mcama (Cell surface glycoprotein MUC18 isoform X2) in Danio rerio

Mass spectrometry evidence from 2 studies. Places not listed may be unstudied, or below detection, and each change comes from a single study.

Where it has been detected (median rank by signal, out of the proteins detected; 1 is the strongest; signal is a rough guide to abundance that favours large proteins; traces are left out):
PAC2 cells — no. 2800 of 6400 (1 study)
embryo — no. 4900 of 7700 (1 study)

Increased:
day 28 (late stationary phase) vs day 4 (early exponential phase) [zebrafish PAC2 embryonic cell line cultured cells]: 2.4-fold (n=3)
day 18 (early stationary phase) vs day 7 (mid-exponential phase) [zebrafish PAC2 embryonic cell line cultured cells]: 1.8-fold (n=3)